## ZNF648 – Zinc finger protein 648, Homo sapiens

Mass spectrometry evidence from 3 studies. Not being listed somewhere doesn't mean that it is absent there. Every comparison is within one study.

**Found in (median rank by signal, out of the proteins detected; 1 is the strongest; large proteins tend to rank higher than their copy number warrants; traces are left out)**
pancreatic neuroendocrine neoplasm; #2100 of 7000 (1 study)
prostate; #1500 of 2500 (1 study)
bone marrow plasma cells; #3700 of 5900 (1 study)